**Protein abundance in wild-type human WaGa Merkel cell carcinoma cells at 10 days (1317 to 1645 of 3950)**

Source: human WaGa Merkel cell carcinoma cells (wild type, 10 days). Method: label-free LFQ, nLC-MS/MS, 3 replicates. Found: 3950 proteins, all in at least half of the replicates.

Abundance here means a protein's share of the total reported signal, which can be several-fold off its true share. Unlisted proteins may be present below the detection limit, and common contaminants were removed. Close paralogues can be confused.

Calcium-dependent secretion activator 1 (CADPS) [Q9ULU8] | 100 ppm
C-terminal-binding protein 1 (CTBP1) [Q13363] | 100 ppm
Sterol carrier protein 2 (SCP2) [P22307] | 100 ppm
Putative peptidyl-tRNA hydrolase PTRHD1 (PTRHD1) [Q6GMV3] | 100 ppm
Zinc finger protein 638 (ZNF638) [Q14966] | 100 ppm
PEST proteolytic signal-containing nuclear protein (PCNP) [Q8WW12] | 100 ppm
COP9 signalosome complex subunit 1 (GPS1) [Q13098] | 100 ppm
Activating signal cointegrator 1 complex subunit 3 (ASCC3) [Q8N3C0] | 100 ppm
DnaJ homolog subfamily C member 8 (DNAJC8) [O75937] | 100 ppm
N-acylneuraminate cytidylyltransferase (CMAS) [Q8NFW8] | 100 ppm
Protein SON (SON) [P18583] | 100 ppm
Signal recognition particle receptor subunit alpha (SRPRA) [P08240] | 100 ppm
U6 snRNA-associated Sm-like protein LSm7 (LSM7) [Q9UK45] | 100 ppm
Poly(A) polymerase alpha (PAPOLA) [P51003] | 100 ppm
Translationally-controlled tumor protein (TPT1) [P13693] | 100 ppm
Proline-, glutamic acid- and leucine-rich protein 1 (PELP1) [Q8IZL8] | 100 ppm
Ribosomal protein S6 kinase alpha-5 (RPS6KA5) [O75582] | 100 ppm
Putative E3 ubiquitin-protein ligase UBR7 (UBR7) [Q8N806] | 100 ppm
A-kinase anchor protein 8-like (AKAP8L) [Q9ULX6] | 100 ppm
Saccharopine dehydrogenase-like oxidoreductase (SCCPDH) [Q8NBX0] | 100 ppm
Ribosomal protein S6 kinase alpha-1 (RPS6KA1) [Q15418] | 100 ppm
UMP-CMP kinase (CMPK1) [P30085] | 100 ppm
CDGSH iron-sulfur domain-containing protein 2 (CISD2) [Q8N5K1] | 100 ppm
2-oxoisovalerate dehydrogenase subunit alpha, mitochondrial (BCKDHA) [P12694] | 100 ppm
Ribosome biogenesis protein BRX1 homolog (BRIX1) [Q8TDN6] | 100 ppm
Sodium/potassium-transporting ATPase subunit beta-3 (ATP1B3) [P54709] | 100 ppm
Nuclear pore complex protein Nup50 (NUP50) [Q9UKX7] | 100 ppm
Regulation of nuclear pre-mRNA domain-containing protein 1A (RPRD1A) [Q96P16] | 100 ppm
Ribonuclease T2 (RNASET2) [O00584] | 100 ppm
Zinc finger Ran-binding domain-containing protein 2 (ZRANB2) [O95218] | 100 ppm
Replication factor C subunit 3 (RFC3) [P40938] | 100 ppm
Sodium-coupled neutral amino acid symporter 2 (SLC38A2) [Q96QD8] | 99 ppm
17S U2 SnRNP complex component HTATSF1 (HTATSF1) [O43719] | 99 ppm
dCTP pyrophosphatase 1 (DCTPP1) [Q9H773] | 99 ppm
Serine/threonine-protein phosphatase 4 regulatory subunit 3A (PPP4R3A) [Q6IN85] | 99 ppm
Protein phosphatase methylesterase 1 (PPME1) [Q9Y570] | 99 ppm
Costars family protein ABRACL (ABRACL) [Q9P1F3] | 99 ppm
Ubiquitin-like domain-containing CTD phosphatase 1 (UBLCP1) [Q8WVY7] | 99 ppm
Coatomer subunit epsilon (COPE) [O14579] | 99 ppm
Myb-binding protein 1A (MYBBP1A) [Q9BQG0] | 99 ppm
Guanine nucleotide-binding protein subunit alpha-11 (GNA11) [P29992] | 98 ppm
Neuroblast differentiation-associated protein AHNAK (AHNAK) [Q09666] | 98 ppm
TIP41-like protein (TIPRL) [O75663] | 98 ppm
U6 snRNA-associated Sm-like protein LSm3 (LSM3) [P62310] | 98 ppm
Protein scribble homolog (SCRIB) [Q14160] | 98 ppm
Importin-8 (IPO8) [O15397] | 98 ppm
Zinc finger MYM-type protein 2 (ZMYM2) [Q9UBW7] | 98 ppm
Omega-amidase NIT2 (NIT2) [Q9NQR4] | 98 ppm
Beta-hexosaminidase subunit alpha (HEXA) [P06865] | 97 ppm
Melanoma inhibitory activity protein 2 (MIA2) [Q96PC5] | 97 ppm
RNA 2'-O-methyltransferase FBLL1 (FBLL1) [A6NHQ2] | 97 ppm
ATP-dependent Clp protease proteolytic subunit, mitochondrial (CLPP) [Q16740] | 97 ppm
Crooked neck-like protein 1 (CRNKL1) [Q9BZJ0] | 96 ppm
Cytochrome b-c1 complex subunit Rieske, mitochondrial (UQCRFS1/UQCRFS1P1) [P47985] | 96 ppm
Heat shock 70 kDa protein 4L (HSPA4L) [O95757] | 96 ppm
Signal recognition particle receptor subunit beta (SRPRB) [Q9Y5M8] | 96 ppm
Telomere-associated protein RIF1 (RIF1) [Q5UIP0] | 96 ppm
U6 snRNA-associated Sm-like protein LSm4 (LSM4) [Q9Y4Z0] | 96 ppm
Gamma-interferon-inducible lysosomal thiol reductase (IFI30) [P13284] | 96 ppm
Isoaspartyl peptidase/L-asparaginase (ASRGL1) [Q7L266] | 95 ppm
Serine/threonine-protein phosphatase PP1-alpha catalytic subunit (PPP1CA) [P62136] | 95 ppm
Plasma membrane calcium-transporting ATPase 4 (ATP2B4) [P23634] | 95 ppm
Tyrosine-protein phosphatase non-receptor type 1 (PTPN1) [P18031] | 95 ppm
E3 ubiquitin-protein ligase UHRF1 (UHRF1) [Q96T88] | 95 ppm
Vesicle-associated membrane protein-associated protein A (VAPA) [Q9P0L0] | 95 ppm
YTH domain-containing family protein 3 (YTHDF3) [Q7Z739] | 95 ppm
Phosphatidylinositol-3-phosphatase SAC1 (SACM1L) [Q9NTJ5] | 94 ppm
Plectin (PLEC) [Q15149] | 94 ppm
Adenylosuccinate synthetase isozyme 2 (ADSS2) [P30520] | 94 ppm
SWI/SNF-related matrix-associated actin-dependent regulator of chromatin subfamily D member 2 (SMARCD2) [Q92925] | 94 ppm
Myotrophin (MTPN) [P58546] | 94 ppm
Calcium-binding protein 39 (CAB39) [Q9Y376] | 94 ppm
Protein BUD31 homolog (BUD31) [P41223] | 94 ppm
Peptidyl-prolyl cis-trans isomerase F, mitochondrial (PPIF) [P30405] | 94 ppm
Histone acetyltransferase type B catalytic subunit (HAT1) [O14929] | 94 ppm
Eukaryotic translation initiation factor 2A (EIF2A) [Q9BY44] | 94 ppm
Insulin-like growth factor-binding protein 2 (IGFBP2) [P18065] | 94 ppm
Tachykinin-3 (TAC3) [Q9UHF0] | 94 ppm
Hydroxyacylglutathione hydrolase, mitochondrial (HAGH) [Q16775] | 93 ppm
Medium-chain acyl-CoA ligase ACSF2, mitochondrial (ACSF2) [Q96CM8] | 93 ppm
Methylcrotonoyl-CoA carboxylase beta chain, mitochondrial (MCCC2) [Q9HCC0] | 93 ppm
Cleavage stimulation factor subunit 2 (CSTF2) [P33240] | 93 ppm
Coiled-coil-helix-coiled-coil-helix domain-containing protein 2 (CHCHD2/CHCHD2P9) [Q9Y6H1] | 93 ppm
GTP-binding protein 1 (GTPBP1) [O00178] | 93 ppm
Epoxide hydrolase 1 (EPHX1) [P07099] | 93 ppm
NADH dehydrogenase [ubiquinone] 1 alpha subcomplex subunit 9, mitochondrial (NDUFA9) [Q16795] | 92 ppm
cAMP-dependent protein kinase type I-alpha regulatory subunit (PRKAR1A) [P10644] | 92 ppm
DNA repair protein XRCC1 (XRCC1) [P18887] | 92 ppm
Probable bifunctional dTTP/UTP pyrophosphatase/methyltransferase protein (ASMTL) [O95671] | 92 ppm
Interferon-inducible double-stranded RNA-dependent protein kinase activator A (PRKRA) [O75569] | 92 ppm
F-actin-capping protein subunit alpha-2 (CAPZA2) [P47755] | 92 ppm
Putative RNA-binding protein Luc7-like 1 (LUC7L) [Q9NQ29] | 92 ppm
3'(2'),5'-bisphosphate nucleotidase 1 (BPNT1) [O95861] | 92 ppm
tRNA methyltransferase 10 homolog C (TRMT10C) [Q7L0Y3] | 92 ppm
Nuclear RNA export factor 1 (NXF1) [Q9UBU9] | 92 ppm
Multifunctional methyltransferase subunit TRM112-like protein (TRMT112) [Q9UI30] | 92 ppm
Presequence protease, mitochondrial (PITRM1) [Q5JRX3] | 92 ppm
Nuclear inhibitor of protein phosphatase 1 (PPP1R8) [Q12972] | 91 ppm
Protein LSM14 homolog A (LSM14A) [Q8ND56] | 91 ppm
Dehydrogenase/reductase SDR family member 7 (DHRS7) [Q9Y394] | 91 ppm
Inactive C-alpha-formylglycine-generating enzyme 2 (SUMF2) [Q8NBJ7] | 91 ppm
Retinol dehydrogenase 11 (RDH11) [Q8TC12] | 91 ppm
Golgin subfamily A member 2 (GOLGA2) [Q08379] | 91 ppm
V-type proton ATPase subunit H (ATP6V1H) [Q9UI12] | 91 ppm
Delta-1-pyrroline-5-carboxylate dehydrogenase, mitochondrial (ALDH4A1) [P30038] | 91 ppm
Kynurenine--oxoglutarate transaminase 3 (KYAT3) [Q6YP21] | 91 ppm
RNA-binding protein with serine-rich domain 1 (RNPS1) [Q15287] | 90 ppm
Histone PARylation factor 1 (HPF1) [Q9NWY4] | 90 ppm
Replication factor C subunit 5 (RFC5) [P40937] | 90 ppm
Dedicator of cytokinesis protein 7 (DOCK7) [Q96N67] | 90 ppm
5'-3' exonuclease PLD3 (PLD3) [Q8IV08] | 90 ppm
Dynein axonemal heavy chain 3 (DNAH3) [Q8TD57] | 90 ppm
La-related protein 7 (LARP7) [Q4G0J3] | 90 ppm
Translation initiation factor eIF2B subunit beta (EIF2B2) [P49770] | 89 ppm
CD2-associated protein (CD2AP) [Q9Y5K6] | 89 ppm
DnaJ homolog subfamily C member 11 (DNAJC11) [Q9NVH1] | 89 ppm
UV excision repair protein RAD23 homolog A (RAD23A) [P54725] | 89 ppm
Transmembrane protein 43 (TMEM43) [Q9BTV4] | 89 ppm
Nucleoporin SEH1 (SEH1L) [Q96EE3] | 89 ppm
Transcription initiation factor TFIID subunit 6 (TAF6) [P49848] | 89 ppm
EKC/KEOPS complex subunit TP53RK (TP53RK) [Q96S44] | 89 ppm
Translation initiation factor eIF2B subunit delta (EIF2B4) [Q9UI10] | 89 ppm
Neurolysin, mitochondrial (NLN) [Q9BYT8] | 88 ppm
Polyadenylate-binding protein-interacting protein 1 (PAIP1) [Q9H074] | 88 ppm
Double-strand break repair protein MRE11 (MRE11) [P49959] | 88 ppm
Aminopeptidase B (RNPEP) [Q9H4A4] | 88 ppm
Chitinase domain-containing protein 1 (CHID1) [Q9BWS9] | 88 ppm
Dolichyl-diphosphooligosaccharide--protein glycosyltransferase subunit MAGT1 (MAGT1) [Q9H0U3] | 88 ppm
Zinc phosphodiesterase ELAC protein 2 (ELAC2) [Q9BQ52] | 88 ppm
Mitochondrial adenyl nucleotide antiporter SLC25A24 (SLC25A24) [Q6NUK1] | 88 ppm
Succinate--CoA ligase [GDP-forming] subunit beta, mitochondrial (SUCLG2) [Q96I99] | 88 ppm
Serpin B5 (SERPINB5) [P36952] | 87 ppm
GDP-L-fucose synthase (GFUS) [Q13630] | 87 ppm
Poly(rC)-binding protein 3 (PCBP3) [P57721] | 87 ppm
Guanine nucleotide-binding protein-like 3 (GNL3) [Q9BVP2] | 87 ppm
Signal peptidase complex catalytic subunit SEC11A (SEC11A) [P67812] | 87 ppm
Methylthioribose-1-phosphate isomerase (MRI1) [Q9BV20] | 87 ppm
CLIP-associating protein 1 (CLASP1) [Q7Z460] | 87 ppm
Pyruvate dehydrogenase protein X component, mitochondrial (PDHX) [O00330] | 87 ppm
Adapter molecule crk (CRK) [P46108] | 87 ppm
Large proline-rich protein BAG6 (BAG6) [P46379] | 87 ppm
Transmembrane 9 superfamily member 4 (TM9SF4) [Q92544] | 87 ppm
RNA-binding protein 26 (RBM26) [Q5T8P6] | 87 ppm
PRA1 family protein 3 (ARL6IP5) [O75915] | 87 ppm
Double-stranded RNA-binding protein Staufen homolog 1 (STAU1) [O95793] | 86 ppm
NADH dehydrogenase [ubiquinone] flavoprotein 1, mitochondrial (NDUFV1) [P49821] | 86 ppm
THO complex subunit 1 (THOC1) [Q96FV9] | 86 ppm
THO complex subunit 6 (THOC6) [Q86W42] | 86 ppm
General transcription factor 3C polypeptide 4 (GTF3C4) [Q9UKN8] | 86 ppm
Parafibromin (CDC73) [Q6P1J9] | 86 ppm
Filamin-C (FLNC) [Q14315] | 85 ppm
Serine/arginine-rich splicing factor 9 (SRSF9) [Q13242] | 85 ppm
Cytochrome c oxidase subunit 5B, mitochondrial (COX5B) [P10606] | 85 ppm
Oxysterol-binding protein-related protein 3 (OSBPL3) [Q9H4L5] | 85 ppm
Mitochondrial Rho GTPase 2 (RHOT2) [Q8IXI1] | 85 ppm
Sorting nexin-2 (SNX2) [O60749] | 85 ppm
High affinity cationic amino acid transporter 1 (SLC7A1) [P30825] | 85 ppm
Cleavage stimulation factor subunit 2 tau variant (CSTF2T) [Q9H0L4] | 85 ppm
Calpain small subunit 1 (CAPNS1) [P04632] | 84 ppm
Negative elongation factor A (NELFA) [Q9H3P2] | 84 ppm
Signal transducing adapter molecule 1 (STAM) [Q92783] | 84 ppm
Mitochondrial potassium channel (CCDC51) [Q96ER9] | 84 ppm
NADPH--cytochrome P450 reductase (POR) [P16435] | 84 ppm
Nardilysin (NRDC) [O43847] | 84 ppm
Syntaxin-1A (STX1A) [Q16623] | 84 ppm
HBS1-like protein (HBS1L) [Q9Y450] | 84 ppm
UBX domain-containing protein 1 (UBXN1) [Q04323] | 84 ppm
Cleavage and polyadenylation specificity factor subunit 2 (CPSF2) [Q9P2I0] | 83 ppm
Protein phosphatase 3 catalytic subunit alpha (PPP3CA) [Q08209] | 83 ppm
Endoribonuclease LACTB2 (LACTB2) [Q53H82] | 83 ppm
Cartilage-associated protein (CRTAP) [O75718] | 83 ppm
Isochorismatase domain-containing protein 2 (ISOC2) [Q96AB3] | 83 ppm
AT-rich interactive domain-containing protein 1A (ARID1A) [O14497] | 83 ppm
Secretory carrier-associated membrane protein 1 (SCAMP1) [O15126] | 83 ppm
Mitochondrial disaggregase (CLPB) [Q9H078] | 83 ppm
TBC1 domain family member 15 (TBC1D15) [Q8TC07] | 83 ppm
Pinin (PNN) [Q9H307] | 83 ppm
Ribonuclease P protein subunit p30 (RPP30) [P78346] | 83 ppm
FLYWCH family member 2 (FLYWCH2) [Q96CP2] | 82 ppm
RNA-binding protein FXR1 (FXR1) [P51114] | 82 ppm
Coiled-coil domain-containing protein 124 (CCDC124) [Q96CT7] | 82 ppm
EKC/KEOPS complex subunit GON7 (GON7) [Q9BXV9] | 82 ppm
Thymocyte nuclear protein 1 (THYN1) [Q9P016] | 82 ppm
Dynein light chain Tctex-type 1 (DYNLT1) [P63172] | 82 ppm
Small ribosomal subunit protein eS4, Y isoform 1 (RPS4Y1) [P22090] | 82 ppm
Transformation/transcription domain-associated protein (TRRAP) [Q9Y4A5] | 82 ppm
MARCKS-related protein (MARCKSL1) [P49006] | 82 ppm
Long-chain-fatty-acid--CoA ligase 1 (ACSL1) [P33121] | 82 ppm
COP9 signalosome complex subunit 5 (COPS5) [Q92905] | 82 ppm
Serine/threonine-protein phosphatase 1 regulatory subunit 10 (PPP1R10) [Q96QC0] | 82 ppm
REST corepressor 1 (RCOR1) [Q9UKL0] | 81 ppm
Bromodomain-containing protein 3 (BRD3) [Q15059] | 81 ppm
Alpha-ketoglutarate dehydrogenase component 4 (KGD4) [P82909] | 81 ppm
Spermine synthase (SMS) [P52788] | 81 ppm
PITH domain-containing protein 1 (PITHD1) [Q9GZP4] | 81 ppm
Mitochondrial Rho GTPase 1 (RHOT1) [Q8IXI2] | 81 ppm
Prefoldin subunit 5 (PFDN5) [Q99471] | 81 ppm
Rab-like protein 6 (RABL6) [Q3YEC7] | 81 ppm
Dachshund homolog 1 (DACH1) [Q9UI36] | 81 ppm
Developmentally-regulated GTP-binding protein 1 (DRG1) [Q9Y295] | 80 ppm
IST1 homolog (IST1) [P53990] | 80 ppm
U6 snRNA-associated Sm-like protein LSm2 (LSM2) [Q9Y333] | 80 ppm
Xylulose kinase (XYLB) [O75191] | 80 ppm
U6 snRNA-associated Sm-like protein LSm6 (LSM6) [P62312] | 80 ppm
Lysosomal acid glucosylceramidase (GBA1) [P04062] | 80 ppm
Lariat debranching enzyme (DBR1) [Q9UK59] | 80 ppm
Zinc finger protein castor homolog 1 (CASZ1) [Q86V15] | 80 ppm
Nucleoporin NUP188 (NUP188) [Q5SRE5] | 80 ppm
Golgi integral membrane protein 4 (GOLIM4) [O00461] | 80 ppm
Alpha-endosulfine (ENSA) [O43768] | 80 ppm
GDP-fucose protein O-fucosyltransferase 1 (POFUT1) [Q9H488] | 80 ppm
General transcription factor IIF subunit 1 (GTF2F1) [P35269] | 80 ppm
Galactokinase (GALK1) [P51570] | 80 ppm
Density-regulated protein (DENR) [O43583] | 80 ppm
ADP-ribose glycohydrolase MACROD1 (MACROD1) [Q9BQ69] | 79 ppm
Cap-specific mRNA (nucleoside-2'-O-)-methyltransferase 1 (CMTR1) [Q8N1G2] | 79 ppm
Elongation factor-like GTPase 1 (EFL1) [Q7Z2Z2] | 79 ppm
Serine/threonine-protein phosphatase 6 regulatory subunit 3 (PPP6R3) [Q5H9R7] | 79 ppm
26S proteasome non-ATPase regulatory subunit 9 (PSMD9) [O00233] | 79 ppm
Isocitrate dehydrogenase [NAD] subunit beta, mitochondrial (IDH3B) [O43837] | 79 ppm
Pleckstrin homology domain-containing family A member 5 (PLEKHA5) [Q9HAU0] | 79 ppm
AP-1 complex subunit mu-1 (AP1M1) [Q9BXS5] | 79 ppm
Endothelial differentiation-related factor 1 (EDF1) [O60869] | 78 ppm
B-cell lymphoma/leukemia 11B (BCL11B) [Q9C0K0] | 78 ppm
Protein PRRC2C (PRRC2C) [Q9Y520] | 78 ppm
Integrin beta-1 (ITGB1) [P05556] | 78 ppm
Src substrate cortactin (CTTN) [Q14247] | 78 ppm
Methylmalonyl-CoA mutase, mitochondrial (MMUT) [P22033] | 78 ppm
Probable cysteine--tRNA ligase, mitochondrial (CARS2) [Q9HA77] | 78 ppm
Elongin-B (ELOB) [Q15370] | 77 ppm
Coatomer subunit gamma-2 (COPG2) [Q9UBF2] | 77 ppm
Rab3 GTPase-activating protein non-catalytic subunit (RAB3GAP2) [Q9H2M9] | 77 ppm
Lysosome-associated membrane glycoprotein 2 (LAMP2) [P13473] | 77 ppm
TRAF2 and NCK-interacting protein kinase (TNIK) [Q9UKE5] | 77 ppm
Interferon regulatory factor 2-binding protein 2 (IRF2BP2) [Q7Z5L9] | 77 ppm
RNA polymerase II-associated factor 1 homolog (PAF1) [Q8N7H5] | 77 ppm
Protein NipSnap homolog 2 (NIPSNAP2) [O75323] | 77 ppm
Probable RNA-binding protein EIF1AD (EIF1AD) [Q8N9N8] | 77 ppm
Cysteine and glycine-rich protein 1 (CSRP1) [P21291] | 77 ppm
Putative protein-lysine deacylase ABHD14B (ABHD14B) [Q96IU4] | 76 ppm
Zinc finger protein ubi-d4 (DPF2) [Q92785] | 76 ppm
Protein enabled homolog (ENAH) [Q8N8S7] | 76 ppm
Cancer-related nucleoside-triphosphatase (NTPCR) [Q9BSD7] | 76 ppm
3-hydroxyisobutyrate dehydrogenase, mitochondrial (HIBADH) [P31937] | 76 ppm
Bifunctional coenzyme A synthase (COASY) [Q13057] | 76 ppm
Pyruvate carboxylase, mitochondrial (PC) [P11498] | 76 ppm
General transcription factor 3C polypeptide 1 (GTF3C1) [Q12789] | 76 ppm
MYG1 exonuclease (MYG1) [Q9HB07] | 75 ppm
Condensin-2 complex subunit G2 (NCAPG2) [Q86XI2] | 75 ppm
Putative phospholipase B-like 2 (PLBD2) [Q8NHP8] | 75 ppm
Chromatin target of PRMT1 protein (CHTOP) [Q9Y3Y2] | 75 ppm
Serine/threonine-protein phosphatase CPPED1 (CPPED1) [Q9BRF8] | 75 ppm
FAD synthase (FLAD1) [Q8NFF5] | 75 ppm
Thioredoxin domain-containing protein 17 (TXNDC17) [Q9BRA2] | 75 ppm
Cullin-5 (CUL5) [Q93034] | 75 ppm
Triokinase/FMN cyclase (TKFC) [Q3LXA3] | 75 ppm
SR-related and CTD-associated factor 4 (SCAF4) [O95104] | 75 ppm
Zinc finger CCCH-type antiviral protein 1 (ZC3HAV1) [Q7Z2W4] | 75 ppm
Serine hydroxymethyltransferase, cytosolic (SHMT1) [P34896] | 75 ppm
Tripeptidyl-peptidase 1 (TPP1) [O14773] | 75 ppm
Acyl-coenzyme A thioesterase 1 (ACOT1/ACOT2) [Q86TX2] | 74 ppm
Lactadherin (MFGE8) [Q08431] | 74 ppm
Interferon regulatory factor 2-binding protein 1 (IRF2BP1) [Q8IU81] | 74 ppm
Phosphomevalonate kinase (PMVK) [Q15126] | 74 ppm
DNA fragmentation factor subunit alpha (DFFA) [O00273] | 74 ppm
S-phase kinase-associated protein 1 (SKP1) [P63208] | 74 ppm
Interferon-induced, double-stranded RNA-activated protein kinase (EIF2AK2) [P19525] | 74 ppm
Unconventional myosin-Va (MYO5A) [Q9Y4I1] | 74 ppm
Probable ATP-dependent RNA helicase DDX27 (DDX27) [Q96GQ7] | 74 ppm
Negative elongation factor C/D (NELFCD) [Q8IXH7] | 74 ppm
CDKN2A-interacting protein (CDKN2AIP) [Q9NXV6] | 74 ppm
Cyclin-dependent kinase inhibitor 1B (CDKN1B) [P46527] | 74 ppm
Echinoderm microtubule-associated protein-like 2 (EML2) [O95834] | 74 ppm
YTH domain-containing family protein 2 (YTHDF2) [Q9Y5A9] | 74 ppm
General transcription factor IIF subunit 2 (GTF2F2) [P13984] | 73 ppm
E3 ubiquitin-protein ligase TRIM33 (TRIM33) [Q9UPN9] | 73 ppm
Cell adhesion molecule 4 (CADM4) [Q8NFZ8] | 73 ppm
Aspartate--tRNA ligase, mitochondrial (DARS2) [Q6PI48] | 73 ppm
Importin subunit alpha-1 (KPNA2) [P52292] | 73 ppm
RNA-binding protein Musashi homolog 2 (MSI2) [Q96DH6] | 73 ppm
cAMP-dependent protein kinase type II-alpha regulatory subunit (PRKAR2A) [P13861] | 73 ppm
RNA-binding protein 10 (RBM10) [P98175] | 73 ppm
Telomerase RNA component interacting RNase (TRIR) [Q9BQ61] | 73 ppm
Coiled-coil and C2 domain-containing protein 1A (CC2D1A) [Q6P1N0] | 73 ppm
Cation-dependent mannose-6-phosphate receptor (M6PR) [P20645] | 73 ppm
N-acetylgalactosamine kinase (GALK2) [Q01415] | 72 ppm
Thiopurine S-methyltransferase (TPMT) [P51580] | 72 ppm
Catechol O-methyltransferase (COMT) [P21964] | 72 ppm
2-oxoisovalerate dehydrogenase subunit beta, mitochondrial (BCKDHB) [P21953] | 72 ppm
Glutathione synthetase (GSS) [P48637] | 72 ppm
Torsin-1A-interacting protein 1 (TOR1AIP1) [Q5JTV8] | 72 ppm
Succinate dehydrogenase cytochrome b560 subunit, mitochondrial (SDHC) [Q99643] | 72 ppm
Mitochondrial intermediate peptidase (MIPEP) [Q99797] | 72 ppm
Malectin (MLEC) [Q14165] | 72 ppm
Rab3 GTPase-activating protein catalytic subunit (RAB3GAP1) [Q15042] | 72 ppm
Procollagen galactosyltransferase 1 (COLGALT1) [Q8NBJ5] | 72 ppm
Dolichol-phosphate mannosyltransferase subunit 1 (DPM1) [O60762] | 72 ppm
NADH dehydrogenase [ubiquinone] 1 alpha subcomplex subunit 13 (NDUFA13) [Q9P0J0] | 72 ppm
AH receptor-interacting protein (AIP) [O00170] | 72 ppm
Rabankyrin-5 (ANKFY1) [Q9P2R3] | 71 ppm
Septin-9 (SEPTIN9) [Q9UHD8] | 71 ppm
Microtubule-associated protein 2 (MAP2) [P11137] | 71 ppm
Ribosome biogenesis protein WDR12 (WDR12) [Q9GZL7] | 71 ppm
LanC-like protein 2 (LANCL2) [Q9NS86] | 71 ppm
Enoyl-CoA delta isomerase 2 (ECI2) [O75521] | 71 ppm
Telomeric repeat-binding factor 2-interacting protein 1 (TERF2IP) [Q9NYB0] | 71 ppm
ATP synthase mitochondrial F1 complex assembly factor 2 (ATPAF2) [Q8N5M1] | 71 ppm
Protein diaphanous homolog 1 (DIAPH1) [O60610] | 71 ppm
Shootin-1 (SHTN1) [A0MZ66] | 71 ppm
Regulation of nuclear pre-mRNA domain-containing protein 2 (RPRD2) [Q5VT52] | 71 ppm
Nuclear pore complex protein Nup107 (NUP107) [P57740] | 71 ppm
BolA-like protein 2 (BOLA2) [Q9H3K6] | 71 ppm
Glutathione S-transferase Mu 3 (GSTM3) [P21266] | 70 ppm
Lysophosphatidylserine lipase ABHD12 (ABHD12) [Q8N2K0] | 70 ppm
RNA 3'-terminal phosphate cyclase (RTCA) [O00442] | 70 ppm
Kinesin light chain 2 (KLC2) [Q9H0B6] | 70 ppm
Cysteine and histidine-rich domain-containing protein 1 (CHORDC1) [Q9UHD1] | 70 ppm
Ras-related protein Rab-8A (RAB8A) [P61006] | 70 ppm
Condensin-2 complex subunit D3 (NCAPD3) [P42695] | 70 ppm
Ras-related protein Rab-21 (RAB21) [Q9UL25] | 70 ppm
Superoxide dismutase [Mn], mitochondrial (SOD2) [P04179] | 70 ppm
Ras-related protein Ral-A (RALA) [P11233] | 70 ppm
Replication factor C subunit 2 (RFC2) [P35250] | 70 ppm
Plastin-3 (PLS3) [P13797] | 69 ppm
Exosome complex component RRP41 (EXOSC4) [Q9NPD3] | 69 ppm
DNA damage-binding protein 2 (DDB2) [Q92466] | 69 ppm
Vacuolar protein sorting-associated protein 45 (VPS45) [Q9NRW7] | 69 ppm
Pre-mRNA-splicing factor SYF1 (XAB2) [Q9HCS7] | 69 ppm
Dihydropyrimidinase-related protein 4 (DPYSL4) [O14531] | 69 ppm